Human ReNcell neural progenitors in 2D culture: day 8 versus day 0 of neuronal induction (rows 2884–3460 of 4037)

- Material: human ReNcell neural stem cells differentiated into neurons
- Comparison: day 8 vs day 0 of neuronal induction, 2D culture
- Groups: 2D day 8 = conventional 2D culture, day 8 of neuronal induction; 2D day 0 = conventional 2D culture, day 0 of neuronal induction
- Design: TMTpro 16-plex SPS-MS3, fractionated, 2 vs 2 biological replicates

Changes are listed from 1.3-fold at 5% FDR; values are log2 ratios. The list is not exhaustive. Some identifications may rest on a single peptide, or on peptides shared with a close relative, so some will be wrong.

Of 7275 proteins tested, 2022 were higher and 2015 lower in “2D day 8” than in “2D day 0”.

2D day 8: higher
Gene	Accession	Log2 fold change	Consistent replicates
DCTN5	Q9BTE1	+0.7	2/2
EHD2	Q9NZN4	+0.7	2/2
HLCS	P50747	+0.7	2/2
PRKD1	Q15139	+0.7	2/2
SFXN1	Q9H9B4	+0.7	2/2
PPP2R2D	Q66LE6	+0.7	2/2
WASH2P	Q6VEQ5	+0.7	2/2
PLTP	P55058	+0.7	2/2
DBNDD1	Q9H9R9	+0.7	2/2
STON1	Q9Y6Q2	+0.7	2/2
PTGFRN	Q9P2B2	+0.7	2/2
ABCB6	Q9NP58	+0.7	2/2
VAV2	P52735	+0.7	2/2
LGALS3BP	Q08380	+0.7	2/2
PCBD1	P61457	+0.7	2/2
PEX1	O43933	+0.7	2/2
PDCD6	O75340	+0.7	2/2
PCYOX1L	Q8NBM8	+0.7	2/2
RALA	P11233	+0.7	2/2
CHDH	Q8NE62	+0.7	2/2
ANTXR2	P58335	+0.7	2/2
MCCC2	Q9HCC0	+0.7	2/2
PSMD10	O75832	+0.7	2/2
IFT122	Q9HBG6	+0.7	2/2
DERL2	Q9GZP9	+0.7	2/2
DENND4C	Q5VZ89	+0.7	2/2
RETREG1	Q9H6L5	+0.7	2/2
INPP5A	Q14642	+0.7	2/2
ALS2	Q96Q42	+0.7	2/2
PODXL2	Q9NZ53	+0.7	2/2
GNG4	P50150	+0.7	2/2
ITPR2	Q14571	+0.7	2/2
PNMA8B	Q9ULN7	+0.7	2/2
BMP2K	Q9NSY1	+0.7	2/2
NPR2	P20594	+0.7	2/2
PEX14	O75381	+0.7	2/2
HLA-A	P04439	+0.7	2/2
GEM	P55040	+0.7	2/2
GIT2	Q14161	+0.7	2/2
GCLC	P48506	+0.7	2/2
GSTK1	Q9Y2Q3	+0.7	2/2
ARHGAP32	A7KAX9	+0.7	2/2
CACNB3	P54284	+0.7	2/2
EXOC7	Q9UPT5	+0.7	2/2
D2HGDH	Q8N465	+0.7	2/2
CCDC22	O60826	+0.7	2/2
CMBL	Q96DG6	+0.7	2/2
GNB4	Q9HAV0	+0.7	2/2
TRAF6	Q9Y4K3	+0.7	2/2
FARP1	Q9Y4F1	+0.7	2/2
AFG1L	Q8WV93	+0.6	2/2
BCL2L13	Q9BXK5	+0.6	2/2
SNX30	Q5VWJ9	+0.6	2/2
INPP1	P49441	+0.6	2/2
MESD	Q14696	+0.6	2/2
ARHGAP21	Q5T5U3	+0.6	2/2
SLC9B2	Q86UD5	+0.6	2/2
TBCB	Q99426	+0.6	2/2
ENOPH1	Q9UHY7	+0.6	2/2
UNC119	Q13432	+0.6	2/2
FABP3	P05413	+0.6	2/2
TPM2	P07951	+0.6	2/2
PFKM	P08237	+0.6	2/2
CDK16	Q00536	+0.6	2/2
ANKRD50	Q9ULJ7	+0.6	2/2
VPS50	Q96JG6	+0.6	2/2
RIMOC1	A6NDU8	+0.6	2/2
ARHGEF26	Q96DR7	+0.6	2/2
CAPG	P40121	+0.6	2/2
DPY19L1	Q2PZI1	+0.6	2/2
MAN1C1	Q9NR34	+0.6	2/2
ARAP1	Q96P48	+0.6	2/2
PRKAG1	P54619	+0.6	2/2
RIT1	Q92963	+0.6	2/2
PALS1	Q8N3R9	+0.6	2/2
PIPOX	Q9P0Z9	+0.6	2/2
B4GALNT4	Q76KP1	+0.6	2/2
SLC35E2B	P0CK96	+0.6	2/2
PARP9	Q8IXQ6	+0.6	2/2
ADK	P55263	+0.6	2/2
DMXL2	Q8TDJ6	+0.6	2/2
RPTOR	Q8N122	+0.6	2/2
SLITRK5	O94991	+0.6	2/2
LFNG	Q8NES3	+0.6	2/2
PPP1R9A	Q9ULJ8	+0.6	2/2
PARD6B	Q9BYG5	+0.6	2/2
ADH5	P11766	+0.6	2/2
SH3RF3	Q8TEJ3	+0.6	2/2
IFT20	Q8IY31	+0.6	2/2
EXOC3	O60645	+0.6	2/2
TXNRD2	Q9NNW7	+0.6	2/2
DYNC1H1	Q14204	+0.6	2/2
MAPKBP1	O60336	+0.6	2/2
HADHA	P40939	+0.6	2/2
SH3GLB1	Q9Y371	+0.6	2/2
VAPA	Q9P0L0	+0.6	2/2
PLAAT3	P53816	+0.6	2/2
BCAM	P50895	+0.6	2/2
STK32C	Q86UX6	+0.6	2/2
USP5	P45974	+0.6	2/2
Q9N2K0	Q9N2K0	+0.6	2/2
CCDC28B	Q9BUN5	+0.6	2/2
RRAGB	Q5VZM2	+0.6	2/2
YKT6	O15498	+0.6	2/2
CHMP4B	Q9H444	+0.6	2/2
SURF1	Q15526	+0.6	2/2
WDR17	Q8IZU2	+0.6	2/2
IFT88	Q13099	+0.6	2/2
RAB6A	P20340	+0.6	2/2
CCDC93	Q567U6	+0.6	2/2
VPS8	Q8N3P4	+0.6	2/2
SNX4	O95219	+0.6	2/2
TMEM106B	Q9NUM4	+0.6	2/2
GCSH	P23434	+0.6	2/2
RHEB	Q15382	+0.6	2/2
ARHGEF17	Q96PE2	+0.6	2/2
PTEN	P60484	+0.6	2/2
CDK5	Q00535	+0.6	2/2
TSPYL4	Q9UJ04	+0.6	2/2
ETFA	P13804	+0.6	2/2
WASHC5	Q12768	+0.6	2/2
ABCB8	Q9NUT2	+0.6	2/2
ABRAXAS2	Q15018	+0.6	2/2
CASP6	P55212	+0.6	2/2
GSTCD	Q8NEC7	+0.6	2/2
SERPINB1	P30740	+0.6	2/2
DLGAP4	Q9Y2H0	+0.6	2/2
CLCN3	P51790	+0.6	2/2
PTMS	P20962	+0.6	2/2
DALRD3	Q5D0E6	+0.6	2/2
FAM120B	Q96EK7	+0.6	2/2
SYPL1	Q16563	+0.6	2/2
CRB2	Q5IJ48	+0.6	2/2
LCMT1	Q9UIC8	+0.6	2/2
NOL3	O60936	+0.6	2/2
CNPY3	Q9BT09	+0.6	2/2
C8orf82	Q6P1X6	+0.6	2/2
MAGED2	Q9UNF1	+0.6	2/2
SNX29	Q8TEQ0	+0.6	2/2
GET3	O43681	+0.6	2/2
CTPS2	Q9NRF8	+0.6	2/2
GNPAT	O15228	+0.6	2/2
RGS12	O14924	+0.6	2/2
GLUD2	P49448	+0.6	2/2
RASA1	P20936	+0.6	2/2
UEVLD	Q8IX04	+0.6	2/2
RAB33B	Q9H082	+0.6	2/2
NGLY1	Q96IV0	+0.6	2/2
SARM1	Q6SZW1	+0.6	2/2
DCTN3	O75935	+0.6	2/2
NUMBL	Q9Y6R0	+0.6	2/2
TBC1D8	O95759	+0.6	2/2
ABHD12	Q8N2K0	+0.6	2/2
TRPS1	Q9UHF7	+0.6	2/2
MAP2K2	P36507	+0.6	2/2
STXBP1	P61764	+0.6	2/2
FNBP1	Q96RU3	+0.6	2/2
CFL1	P23528	+0.6	2/2
SPAG9	O60271	+0.6	2/2
GCAT	O75600	+0.6	2/2
B2M	P61769	+0.6	2/2
PPP6R2	O75170	+0.6	2/2
GDPGP1	Q6ZNW5	+0.6	2/2
LAMB2	P55268	+0.6	2/2
SCO1	O75880	+0.6	2/2
AP5Z1	O43299	+0.6	2/2
RFX2	P48378	+0.6	2/2
CZIB	Q9NWV4	+0.6	2/2
PPP1R9B	Q96SB3	+0.6	2/2
FBXW8	Q8N3Y1	+0.6	2/2
PCYT2	Q99447	+0.6	2/2
MTMR10	Q9NXD2	+0.6	2/2
LAMP1	P11279	+0.6	2/2
GNA11	P29992	+0.6	2/2
KIF3B	O15066	+0.6	2/2
SPAST	Q9UBP0	+0.6	2/2
SFXN3	Q9BWM7	+0.6	2/2
MADD	Q8WXG6	+0.6	2/2
PGM1	P36871	+0.6	2/2
CRKL	P46109	+0.6	2/2
CCDC88A	Q3V6T2	+0.6	2/2
AKR1A1	P14550	+0.6	2/2
PALD1	Q9ULE6	+0.6	2/2
NECTIN2	Q92692	+0.6	2/2
RCN1	Q15293	+0.6	2/2
CBR4	Q8N4T8	+0.6	2/2
DSTYK	Q6XUX3	+0.6	2/2
PFKL	P17858	+0.6	2/2
BTN2A1	Q7KYR7	+0.6	2/2
PREB	Q9HCU5	+0.6	2/2
SAMHD1	Q9Y3Z3	+0.6	2/2
UAP1L1	Q3KQV9	+0.6	2/2
POTEF	A5A3E0	+0.6	2/2
GSS	P48637	+0.6	2/2
PAFAH1B1	P43034	+0.6	2/2
ETFB	P38117	+0.6	2/2
SNX7	Q9UNH6	+0.6	2/2
TMEM192	Q8IY95	+0.6	2/2
TMEM9B	Q9NQ34	+0.6	2/2
GBE1	Q04446	+0.6	2/2
ANKS1A	Q92625	+0.6	2/2
STK39	Q9UEW8	+0.6	2/2
ME1	P48163	+0.6	2/2
PTRHD1	Q6GMV3	+0.6	2/2
DIPK2A	Q8NDZ4	+0.6	2/2
CRK	P46108	+0.6	2/2
WDR81	Q562E7	+0.6	2/2
LGMN	Q99538	+0.6	2/2
MOB3A	Q96BX8	+0.6	2/2
ENGASE	Q8NFI3	+0.6	2/2
NFXL1	Q6ZNB6	+0.6	2/2
GMFB	P60983	+0.6	2/2
PANK4	Q9NVE7	+0.6	2/2
BRK1	Q8WUW1	+0.6	2/2
ODR4	Q5SWX8	+0.6	2/2
FLOT1	O75955	+0.6	2/2
SNX3	O60493	+0.6	2/2
APMAP	Q9HDC9	+0.6	2/2
MTSS1	O43312	+0.6	2/2
CYGB	Q8WWM9	+0.6	2/2
LRRC8D	Q7L1W4	+0.6	2/2
RHBDD2	Q6NTF9	+0.6	2/2
JMY	Q8N9B5	+0.6	2/2
FAH	P16930	+0.6	2/2
TMED1	Q13445	+0.6	2/2
FAM81A	Q8TBF8	+0.6	2/2
DYNC1I2	Q13409	+0.6	2/2
ACTR10	Q9NZ32	+0.6	2/2
LRRC47	Q8N1G4	+0.6	2/2
TECPR2	O15040	+0.6	2/2
VPS51	Q9UID3	+0.6	2/2
NOVA2	Q9UNW9	+0.6	2/2
ZNF22	P17026	+0.6	2/2
TWF1	Q12792	+0.6	2/2
TSC22D2	O75157	+0.6	2/2
DCAF5	Q96JK2	+0.6	2/2
LCA5	Q86VQ0	+0.6	2/2
SOD1	P00441	+0.6	2/2
NRAS	P01111	+0.6	2/2
RNF185	Q96GF1	+0.6	2/2
AUH	Q13825	+0.6	2/2
VPS35L	Q7Z3J2	+0.6	2/2
C11orf68	Q9H3H3	+0.6	2/2
SORT1	Q99523	+0.6	2/2
PIP4P1	Q86T03	+0.6	2/2
WASHC4	Q2M389	+0.6	2/2
RBL2	Q08999	+0.6	2/2
XPNPEP1	Q9NQW7	+0.6	2/2
DNPH1	O43598	+0.6	2/2
CBL	P22681	+0.6	2/2
FRMD5	Q7Z6J6	+0.6	2/2
PPFIA1	Q13136	+0.6	2/2
ACAA2	P42765	+0.6	2/2
SUCLG1	P53597	+0.6	2/2
PDPK1	O15530	+0.6	2/2
MTOR	P42345	+0.6	2/2
ARHGEF40	Q8TER5	+0.6	2/2
TRAPPC6A	O75865	+0.6	2/2
PDLIM5	Q96HC4	+0.6	2/2
GUF1	Q8N442	+0.6	2/2
SH3PXD2B	A1X283	+0.6	2/2
MARK3	P27448	+0.5	2/2
SRSF12	Q8WXF0	+0.5	2/2
PEBP1	P30086	+0.5	2/2
DCTN1	Q14203	+0.5	2/2
OCIAD1	Q9NX40	+0.5	2/2
CDC42BPB	Q9Y5S2	+0.5	2/2
RELCH	Q9P260	+0.5	2/2
SPG11	Q96JI7	+0.5	2/2
GMPR	P36959	+0.5	2/2
RILPL1	Q5EBL4	+0.5	2/2
CALU	O43852	+0.5	2/2
GMPR2	Q9P2T1	+0.5	2/2
ADAM9	Q13443	+0.5	2/2
C2CD5	Q86YS7	+0.5	2/2
LSS	P48449	+0.5	2/2
KLHL42	Q9P2K6	+0.5	2/2
GAP43	P17677	+0.5	2/2
CYFIP1	Q7L576	+0.5	2/2
SH3GL1	Q99961	+0.5	2/2
IFIT5	Q13325	+0.5	2/2
KLHL5	Q96PQ7	+0.5	2/2
RIPK2	O43353	+0.5	2/2
EHBP1	Q8NDI1	+0.5	2/2
GRN	P28799	+0.5	2/2
ERGIC1	Q969X5	+0.5	2/2
TTC21B	Q7Z4L5	+0.5	2/2
NENF	Q9UMX5	+0.5	2/2

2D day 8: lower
Gene	Protein id	Log2 fold change	Consistent replicates
MED8	Q96G25	-0.6	2/2
DHX30	Q7L2E3	-0.6	2/2
DHX9	Q08211	-0.6	2/2
DROSHA	Q9NRR4	-0.6	2/2
SAP130	Q9H0E3	-0.6	2/2
RBBP5	Q15291	-0.6	2/2
FAM76B	Q5HYJ3	-0.6	2/2
MED17	Q9NVC6	-0.6	2/2
HSPBP1	Q9NZL4	-0.6	2/2
PAN3	Q58A45	-0.6	2/2
ALKBH8	Q96BT7	-0.6	2/2
EPC2	Q52LR7	-0.6	2/2
THG1L	Q9NWX6	-0.6	2/2
PCBP1	Q15365	-0.6	2/2
ORC4	O43929	-0.6	2/2
EIF5B	O60841	-0.6	2/2
DAPK3	O43293	-0.6	2/2
ERCC3	P19447	-0.6	2/2
MRPS5	P82675	-0.6	2/2
SET	Q01105	-0.6	2/2
SS18	Q15532	-0.6	2/2
TP53	P04637	-0.6	2/2
SFXN2	Q96NB2	-0.6	2/2
RPL21	P46778	-0.6	2/2
WAPL	Q7Z5K2	-0.6	2/2
NOP9	Q86U38	-0.6	2/2
INTS10	Q9NVR2	-0.6	2/2
C2CD2	Q9Y426	-0.6	2/2
DUSP23	Q9BVJ7	-0.6	2/2
FUS	P35637	-0.6	2/2
MIX23	Q4VC31	-0.6	2/2
AAAS	Q9NRG9	-0.6	2/2
MRPL21	Q7Z2W9	-0.6	2/2
EEF1G	P26641	-0.6	2/2
FARSA	Q9Y285	-0.6	2/2
EIF3A	Q14152	-0.6	2/2
RANBP1	P43487	-0.6	2/2
SUGP1	Q8IWZ8	-0.6	2/2
C8orf33	Q9H7E9	-0.6	2/2
PHF10	Q8WUB8	-0.6	2/2
CBX5	P45973	-0.6	2/2
DNTTIP1	Q9H147	-0.6	2/2
RPL9	P32969	-0.6	2/2
KTI12	Q96EK9	-0.6	2/2
FBXO7	Q9Y3I1	-0.6	2/2
PFDN2	Q9UHV9	-0.6	2/2
MCAT	Q8IVS2	-0.6	2/2
SQSTM1	Q13501	-0.6	2/2
RTF1	Q92541	-0.6	2/2
TAF3	Q5VWG9	-0.6	2/2
MTCL1	Q9Y4B5	-0.6	2/2
RPS3	P23396	-0.6	2/2
ASTE1	Q2TB18	-0.6	2/2
CWC15	Q9P013	-0.6	2/2
IMPDH2	P12268	-0.6	2/2
SSU72	Q9NP77	-0.6	2/2
HMCES	Q96FZ2	-0.6	2/2
NAA15	Q9BXJ9	-0.6	2/2
TAF6L	Q9Y6J9	-0.6	2/2
BZW1	Q7L1Q6	-0.6	2/2
SAP30BP	Q9UHR5	-0.6	2/2
SAP18	O00422	-0.6	2/2
MRPS18B	Q9Y676	-0.6	2/2
TPT1	P13693	-0.6	2/2
CUL1	Q13616	-0.6	2/2
NDUFAF5	Q5TEU4	-0.6	2/2
ACACA	Q13085	-0.6	2/2
GADD45GIP1	Q8TAE8	-0.6	2/2
MRPS10	P82664	-0.6	2/2
VBP1	P61758	-0.6	2/2
DYNC2I2	Q96EX3	-0.6	2/2
SCAF4	O95104	-0.6	2/2
PACSIN2	Q9UNF0	-0.6	2/2
USP7	Q93009	-0.6	2/2
TRAF3IP2	O43734	-0.6	2/2
MRPS24	Q96EL2	-0.6	2/2
SLU7	O95391	-0.6	2/2
CSTF1	Q05048	-0.6	2/2
RPL3	P39023	-0.6	2/2
SFPQ	P23246	-0.6	2/2
MTG2	Q9H4K7	-0.6	2/2
THOC3	Q96J01	-0.6	2/2
NDUFS7	O75251	-0.6	2/2
MRPL44	Q9H9J2	-0.6	2/2
NUP54	Q7Z3B4	-0.6	2/2
PRKCD	Q05655	-0.6	2/2
RBM4B	Q9BQ04	-0.6	2/2
KDM5C	P41229	-0.6	2/2
TWNK	Q96RR1	-0.6	2/2
MINPP1	Q9UNW1	-0.6	2/2
PDF	Q9HBH1	-0.6	2/2
TOX4	O94842	-0.6	2/2
ARHGEF1	Q92888	-0.6	2/2
NOL9	Q5SY16	-0.6	2/2
ADSS2	P30520	-0.6	2/2
TDRD6	O60522	-0.6	2/2
BRD7	Q9NPI1	-0.6	2/2
SH3BP1	Q9Y3L3	-0.6	2/2
GPR108	Q9NPR9	-0.6	2/2
ZC3H7A	Q8IWR0	-0.6	2/2
PPP4R3B	Q5MIZ7	-0.6	2/2
NFYC	Q13952	-0.6	2/2
MBD3	O95983	-0.6	2/2
MCAM	P43121	-0.6	2/2
DHX32	Q7L7V1	-0.6	2/2
TAF15	Q92804	-0.6	2/2
RPL22	P35268	-0.6	2/2
TAF6	P49848	-0.6	2/2
GART	P22102	-0.6	2/2
IGFBP2	P18065	-0.6	2/2
YY1	P25490	-0.6	2/2
STAU1	O95793	-0.6	2/2
SNRPA1	P09661	-0.6	2/2
INTS14	Q96SY0	-0.6	2/2
SIX5	Q8N196	-0.6	2/2
VRK3	Q8IV63	-0.6	2/2
TASOR2	Q5VWN6	-0.6	2/2
BICD2	Q8TD16	-0.6	2/2
PPFIBP1	Q86W92	-0.6	2/2
TGFBR1	P36897	-0.6	2/2
EIF3F	O00303	-0.6	2/2
NUP107	P57740	-0.6	2/2
EIF4G1	Q04637	-0.6	2/2
FHL2	Q14192	-0.6	2/2
SGF29	Q96ES7	-0.6	2/2
HMGB2	P26583	-0.6	2/2
MPG	P29372	-0.6	2/2
BRD1	O95696	-0.6	2/2
RPS18	P62269	-0.6	2/2
NUP93	Q8N1F7	-0.6	2/2
NT5DC1	Q5TFE4	-0.6	2/2
GPATCH8	Q9UKJ3	-0.6	2/2
TCP1	P17987	-0.6	2/2
QTRT1	Q9BXR0	-0.6	2/2
SSB	P05455	-0.6	2/2
GARS1	P41250	-0.6	2/2
ELP2	Q6IA86	-0.6	2/2
SP3	Q02447	-0.6	2/2
ANAPC5	Q9UJX4	-0.6	2/2
SLF1	Q9BQI6	-0.6	2/2
ACTN1	P12814	-0.6	2/2
ZC3HAV1	Q7Z2W4	-0.6	2/2
ANAPC1	Q9H1A4	-0.6	2/2
CCT3	P49368	-0.6	2/2
SUPT5H	O00267	-0.6	2/2
RPL8	P62917	-0.6	2/2
WDR89	Q96FK6	-0.6	2/2
EIF5A	P63241	-0.6	2/2
RPP38	P78345	-0.6	2/2
TBL1XR1	Q9BZK7	-0.5	2/2
GTF2F1	P35269	-0.5	2/2
RPS13	P62277	-0.5	2/2
ZMAT2	Q96NC0	-0.5	2/2
GTF2H1	P32780	-0.5	2/2
KBTBD2	Q8IY47	-0.5	2/2
DDX41	Q9UJV9	-0.5	2/2
TSFM	P43897	-0.5	2/2
ARL6	Q9H0F7	-0.5	2/2
TBPL1	P62380	-0.5	2/2
CWC27	Q6UX04	-0.5	2/2
ZCCHC7	Q8N3Z6	-0.5	2/2
SLC35B2	Q8TB61	-0.5	2/2
PLAT	P00750	-0.5	2/2
AURKAIP1	Q9NWT8	-0.5	2/2
SNAPC5	O75971	-0.5	2/2
SLC30A7	Q8NEW0	-0.5	2/2
RPL35A	P18077	-0.5	2/2
RPL38	P63173	-0.5	2/2
ZGPAT	Q8N5A5	-0.5	2/2
DHX36	Q9H2U1	-0.5	2/2
ELP1	O95163	-0.5	2/2
PABPN1	Q86U42	-0.5	2/2
GATAD2B	Q8WXI9	-0.5	2/2
NUP160	Q12769	-0.5	2/2
UBR2	Q8IWV8	-0.5	2/2
JTB	O76095	-0.5	2/2
TMEM237	Q96Q45	-0.5	2/2
CNN2	Q99439	-0.5	2/2
HNRNPM	P52272	-0.5	2/2
IARS1	P41252	-0.5	2/2
REPIN1	Q9BWE0	-0.5	2/2
RPS3A	P61247	-0.5	2/2
RPL26L1	Q9UNX3	-0.5	2/2
AGO2	Q9UKV8	-0.5	2/2
INTS1	Q8N201	-0.5	2/2
RPL37	P61927	-0.5	2/2
RPS15A	P62244	-0.5	2/2
PRPF38A	Q8NAV1	-0.5	2/2
CANT1	Q8WVQ1	-0.5	2/2
HMGCR	P04035	-0.5	2/2
DHX38	Q92620	-0.5	2/2
CPSF1	Q10570	-0.5	2/2
SUGT1	Q9Y2Z0	-0.5	2/2
PDCD6IP	Q8WUM4	-0.5	2/2
CHD4	Q14839	-0.5	2/2
BID	P55957	-0.5	2/2
JMJD1C	Q15652	-0.5	2/2
GTF2H4	Q92759	-0.5	2/2
UBE2M	P61081	-0.5	2/2
SAE1	Q9UBE0	-0.5	2/2
HCFC1	P51610	-0.5	2/2
HSP90AB4P	Q58FF6	-0.5	2/2
CA12	O43570	-0.5	2/2
HDAC1	Q13547	-0.5	2/2
CCDC106	Q9BWC9	-0.5	2/2
SNRPB	P14678	-0.5	2/2
ANKRD17	O75179	-0.5	2/2
HAUS5	O94927	-0.5	2/2
U2AF1	Q01081	-0.5	2/2
NRDE2	Q9H7Z3	-0.5	2/2
UQCC3	Q6UW78	-0.5	2/2
MRPL57	Q9BQC6	-0.5	2/2
TXNIP	Q9H3M7	-0.5	2/2
GTF3C5	Q9Y5Q8	-0.5	2/2
RPS2	P15880	-0.5	2/2
CTNNBL1	Q8WYA6	-0.5	2/2
NME1	P15531	-0.5	2/2
TAF12	Q16514	-0.5	2/2
RPL10	P27635	-0.5	2/2
EIF4G2	P78344	-0.5	2/2
OSTM1	Q86WC4	-0.5	2/2
PET100	P0DJ07	-0.5	2/2
GTF3C4	Q9UKN8	-0.5	2/2
CSTF2T	Q9H0L4	-0.5	2/2
TINF2	Q9BSI4	-0.5	2/2
MT2A	P02795	-0.5	2/2
RPL10A	P62906	-0.5	2/2
MCRS1	Q96EZ8	-0.5	2/2
ZMAT5	Q9UDW3	-0.5	2/2
MED24	O75448	-0.5	2/2
PPIH	O43447	-0.5	2/2
MRPL47	Q9HD33	-0.5	2/2
CLK4	Q9HAZ1	-0.5	2/2
TTLL12	Q14166	-0.5	2/2
NUP153	P49790	-0.5	2/2
HNRNPDL	O14979	-0.5	2/2
SRRT	Q9BXP5	-0.5	2/2
HARS1	P12081	-0.5	2/2
SHMT2	P34897	-0.5	2/2
RPS14	P62263	-0.5	2/2
EIF5	P55010	-0.5	2/2
PFDN5	Q99471	-0.5	2/2
ASB6	Q9NWX5	-0.5	2/2
U2AF2	P26368	-0.5	2/2
MRPS31	Q92665	-0.5	2/2
DHX15	O43143	-0.5	2/2
TRIAP1	O43715	-0.5	2/2
FAM20B	O75063	-0.5	2/2
ASRGL1	Q7L266	-0.5	2/2
PRRC1	Q96M27	-0.5	2/2
MTPAP	Q9NVV4	-0.5	2/2
ACIN1	Q9UKV3	-0.5	2/2
CRLF3	Q8IUI8	-0.5	2/2
RPL18	Q07020	-0.5	2/2
ERO1A	Q96HE7	-0.5	2/2
PNPT1	Q8TCS8	-0.5	2/2
LMNA	P02545	-0.5	2/2
BPTF	Q12830	-0.5	2/2
DOCK5	Q9H7D0	-0.5	2/2
SF3B6	Q9Y3B4	-0.5	2/2
RFX1	P22670	-0.5	2/2
TADA3	O75528	-0.5	2/2
TCOF1	Q13428	-0.5	2/2
TRIM28	Q13263	-0.5	2/2
RPL17	P18621	-0.5	2/2
RRM2B	Q7LG56	-0.5	2/2
ZCRB1	Q8TBF4	-0.5	2/2
NSMCE4A	Q9NXX6	-0.5	2/2
PNP	P00491	-0.5	2/2
ILF3	Q12906	-0.5	2/2
BAG6	P46379	-0.5	2/2
CHST14	Q8NCH0	-0.5	2/2
MBNL1	Q9NR56	-0.5	2/2
MRPL13	Q9BYD1	-0.5	2/2
KLHDC4	Q8TBB5	-0.5	2/2
ZNRD2	O60232	-0.5	2/2
TTC19	Q6DKK2	-0.5	2/2
SYMPK	Q92797	-0.5	2/2
NHP2	Q9NX24	-0.5	2/2
SMARCAL1	Q9NZC9	-0.5	2/2
C5orf24	Q7Z6I8	-0.5	2/2
S100A6	P06703	-0.5	2/2
UBA2	Q9UBT2	-0.5	2/2
POLDIP3	Q9BY77	-0.5	2/2
SCAF8	Q9UPN6	-0.5	2/2
ZBTB33	Q86T24	-0.5	2/2
PANX1	Q96RD7	-0.5	2/2
EN1	Q05925	-0.5	2/2
ZC3H18	Q86VM9	-0.5	2/2